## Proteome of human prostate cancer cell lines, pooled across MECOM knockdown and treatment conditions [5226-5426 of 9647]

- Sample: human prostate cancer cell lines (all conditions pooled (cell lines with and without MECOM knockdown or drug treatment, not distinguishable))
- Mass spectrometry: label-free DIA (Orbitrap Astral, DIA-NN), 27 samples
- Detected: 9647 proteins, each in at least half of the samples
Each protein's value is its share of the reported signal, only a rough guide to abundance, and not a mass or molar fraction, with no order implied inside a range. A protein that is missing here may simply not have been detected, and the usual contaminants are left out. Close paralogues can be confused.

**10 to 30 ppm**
gene	name
ACAP3	Arf-GAP with coiled-coil, ANK repeat and PH domain-containing protein 3
ACD	Adrenocortical dysplasia protein homolog
ACSF2	Medium-chain acyl-CoA ligase ACSF2, mitochondrial
ACYP2	Acylphosphatase-2
AGO3	Protein argonaute-3
ANAPC1	Anaphase-promoting complex subunit 1
ANKRD52	Serine/threonine-protein phosphatase 6 regulatory ankyrin repeat subunit C
ARB2A	Cotranscriptional regulator ARB2A
ARHGAP12	Rho GTPase-activating protein 12
ATE1	Arginyl-tRNA--protein transferase 1
ATPAF2	ATP synthase mitochondrial F1 complex assembly factor 2
ATRN	Attractin
ATXN7L3B	Ataxin-7-like protein 3B
B4GAT1	Beta-1,4-glucuronyltransferase 1
BLTP3A	Bridge-like lipid transfer protein family member 3A
BNIP2	BCL2/adenovirus E1B 19 kDa protein-interacting protein 2
BPGM	Bisphosphoglycerate mutase
BRIP1	Fanconi anemia group J protein
BRWD1	Bromodomain and WD repeat-containing protein 1
BTN2A1	Butyrophilin subfamily 2 member A1
BUB1B	Mitotic checkpoint serine/threonine-protein kinase BUB1 beta
C9orf72	Guanine nucleotide exchange factor C9orf72
CAB39L	Calcium-binding protein 39-like
CALCOCO2	Calcium-binding and coiled-coil domain-containing protein 2
CAMSAP2	Calmodulin-regulated spectrin-associated protein 2
CAMSAP3	Calmodulin-regulated spectrin-associated protein 3
CARNMT1	Carnosine N-methyltransferase
CASC3	Protein CASC3
CASKIN2	Caskin-2
CCDC9	Coiled-coil domain-containing protein 9
CDC37L1	Hsp90 co-chaperone Cdc37-like 1
CDCA5	Sororin
CDYL	Chromodomain Y-like protein
CERS1	Ceramide synthase 1
CIAO3	Cytosolic iron-sulfur assembly component 3
CIT	Citron Rho-interacting kinase
CIZ1	Cip1-interacting zinc finger protein
CLASRP	CLK4-associating serine/arginine rich protein
CLCN7	H(+)/Cl(-) exchange transporter 7
COMMD9	COMM domain-containing protein 9
COPRS	Coordinator of PRMT5 and differentiation stimulator
CRTC2	CREB-regulated transcription coactivator 2
CTNNAL1	Alpha-catulin
CTU2	Cytoplasmic tRNA 2-thiolation protein 2
DNM1	Dynamin-1
DVL3	Segment polarity protein dishevelled homolog DVL-3
EAF1	ELL-associated factor 1
ECE1	Endothelin-converting enzyme 1
EIF1AY	Eukaryotic translation initiation factor 1A, Y-chromosomal
ELF1	ETS-related transcription factor Elf-1
ERCC1	DNA excision repair protein ERCC-1
ERI1	3'-5' exoribonuclease 1
FAM111B	Serine protease FAM111B
FAM118B	Protein FAM118B
FAM222B	Protein FAM222B
FAM76B	Protein FAM76B
FAR2	Fatty acyl-CoA reductase 2
FBRS	Probable fibrosin-1
FBXO3	F-box only protein 3
FBXO30	F-box only protein 30
FHOD1	FH1/FH2 domain-containing protein 1
FYCO1	FYVE and coiled-coil domain-containing protein 1
GATA2	Endothelial transcription factor GATA-2
GBA2	Non-lysosomal glucosylceramidase
GDAP2	Ganglioside-induced differentiation-associated protein 2
GGCX	Vitamin K-dependent gamma-carboxylase
GNPTG	N-acetylglucosamine-1-phosphotransferase subunit gamma
GOLGA4	Golgin subfamily A member 4
GTF3C6	General transcription factor 3C polypeptide 6
HOMER3	Homer protein homolog 3
HPS5	BLOC-2 complex member HPS5
HSPA1L	Heat shock 70 kDa protein 1-like
IFRD1	Interferon-related developmental regulator 1
IFRD2	Interferon-related developmental regulator 2
IGSF8	Immunoglobulin superfamily member 8
ING1	Inhibitor of growth protein 1
INSR	Insulin receptor
INTS7	Integrator complex subunit 7
IPO13	Importin-13
IRAK1	Interleukin-1 receptor-associated kinase 1
ITM2C	Integral membrane protein 2C
ITPR2	Inositol 1,4,5-trisphosphate-gated calcium channel ITPR2
JAGN1	Protein jagunal homolog 1
KDM1B	Lysine-specific histone demethylase 2
KIDINS220	Kinase D-interacting substrate of 220 kDa
KIF1B	Kinesin-like protein KIF1B
KIF3A	Kinesin-like protein KIF3A
LACTB	Serine beta-lactamase-like protein LACTB, mitochondrial
LAMB1	Laminin subunit beta-1
LATS1	Serine/threonine-protein kinase LATS1
LIG4	DNA ligase 4
LIN54	Protein lin-54 homolog
LMBR1	Limb region 1 protein homolog
LRIF1	Ligand-dependent nuclear receptor-interacting factor 1
LRRC14	Leucine-rich repeat-containing protein 14
LRRC49	Leucine-rich repeat-containing protein 49
LYSMD1	LysM and putative peptidoglycan-binding domain-containing protein 1
MAFF	Transcription factor MafF
MAP3K7	Mitogen-activated protein kinase kinase kinase 7
MLLT6	Protein AF-17
MMP15	Matrix metalloproteinase-15
MRPL52	Large ribosomal subunit protein mL52
MRS2	Magnesium transporter MRS2 homolog, mitochondrial
MT-ND5	NADH-ubiquinone oxidoreductase chain 5
MTHFR	Methylenetetrahydrofolate reductase (NADPH)
NCK2	Cytoplasmic protein NCK2
NCS1	Neuronal calcium sensor 1
NKTR	NK-tumor recognition protein
NOL12	Nucleolar protein 12
NPC1	NPC intracellular cholesterol transporter 1
NPRL3	GATOR1 complex protein NPRL3
NR2F6	Nuclear receptor subfamily 2 group F member 6
NRM	Nurim
NUF2	Kinetochore protein Nuf2
ORC1	Origin recognition complex subunit 1
OTUD4	OTU domain-containing protein 4
PANK2	Pantothenate kinase 2, mitochondrial
PDCD2	Programmed cell death protein 2
PGPEP1	Pyroglutamyl-peptidase 1
PHF12	PHD finger protein 12
PHKA1	Phosphorylase b kinase regulatory subunit alpha, skeletal muscle isoform
PHLDB1	Pleckstrin homology-like domain family B member 1
PICK1	PRKCA-binding protein
PKLR	Pyruvate kinase PKLR
PLXDC2	Plexin domain-containing protein 2
PMS1	PMS1 protein homolog 1
PNISR	Arginine/serine-rich protein PNISR
POFUT2	GDP-fucose protein O-fucosyltransferase 2
POLR1H	DNA-directed RNA polymerase I subunit RPA12
POMP	Proteasome maturation protein
PPP1R9B	Neurabin-2
PPP6R2	Serine/threonine-protein phosphatase 6 regulatory subunit 2
PRKACB	cAMP-dependent protein kinase catalytic subunit beta
PRORP	Mitochondrial ribonuclease P catalytic subunit
PROSER2	Proline and serine-rich protein 2
PUS7L	Pseudouridylate synthase PUS7L
RAB27A	Ras-related protein Rab-27A
RAB32	Ras-related protein Rab-32
RAB3IP	Rab-3A-interacting protein
RAB6D/RAB6C	Ras-related protein Rab-6D
RAD51	DNA repair protein RAD51 homolog 1
RBM23	Probable RNA-binding protein 23
RBM4B	RNA-binding protein 4B
RFX5	DNA-binding protein RFX5
RIMOC1	RAB7A-interacting MON1-CCZ1 complex subunit 1
RNF6	E3 ubiquitin-protein ligase RNF6
RPAP2	Putative RNA polymerase II subunit B1 CTD phosphatase RPAP2
RPGRIP1L	Protein fantom
RSRC1	Serine/Arginine-related protein 53
SAPCD2	Suppressor APC domain-containing protein 2
SAV1	Protein salvador homolog 1
SBF1	Myotubularin-related protein 5
SH3KBP1	SH3 domain-containing kinase-binding protein 1
SHARPIN	Sharpin
SIPA1	Signal-induced proliferation-associated protein 1
SKIC2	Superkiller complex protein 2
SKP2	S-phase kinase-associated protein 2
SLC25A16	Solute carrier family 25 member 16
SLC35E1	Solute carrier family 35 member E1
SLC38A2	Sodium-coupled neutral amino acid symporter 2
SLC7A6	Y+L amino acid transporter 2
SMG5	Nonsense-mediated mRNA decay factor SMG5
SNTA1	Alpha-1-syntrophin
SNX15	Sorting nexin-15
SRFBP1	Serum response factor-binding protein 1
SUPT20H	Transcription factor SPT20 homolog
TADA3	Transcriptional adapter 3
TAF10	Transcription initiation factor TFIID subunit 10
TAF2	Transcription initiation factor TFIID subunit 2
TARBP2	RISC-loading complex subunit TARBP2
TBC1D23	TBC1 domain family member 23
TMEM256	Transmembrane protein 256
TMEM63B	Mechanosensitive cation channel TMEM63B
TOMM40L	Mitochondrial import receptor subunit TOM40B
TPPP	Tubulin polymerization-promoting protein
TRAPPC2L	Trafficking protein particle complex subunit 2-like protein
TREX1	Three-prime repair exonuclease 1
TRIM21	E3 ubiquitin-protein ligase TRIM21
TRIP10	Cdc42-interacting protein 4
TTC13	Tetratricopeptide repeat protein 13
TXNDC15	Thioredoxin domain-containing protein 15
UGT8	2-hydroxyacylsphingosine 1-beta-galactosyltransferase
ULK3	Serine/threonine-protein kinase ULK3
UNC119	Protein unc-119 homolog A
USP28	Ubiquitin carboxyl-terminal hydrolase 28
VEZF1	Vascular endothelial zinc finger 1
VGLL4	Transcription cofactor vestigial-like protein 4
WDR41	WD repeat-containing protein 41
WDR76	WD repeat-containing protein 76
WDR81	WD repeat-containing protein 81
WFS1	Wolframin
WRAP53	Telomerase Cajal body protein 1
WWP1	NEDD4-like E3 ubiquitin-protein ligase WWP1
XYLB	Xylulose kinase
ZBTB21	Zinc finger and BTB domain-containing protein 21
ZBTB25	Zinc finger and BTB domain-containing protein 25
ZC3H7B	Zinc finger CCCH domain-containing protein 7B
ZNF219	Zinc finger protein 219
ZNF66	Zinc finger protein 66
ZNF668	Zinc finger protein 668
ZNF787	Zinc finger protein 787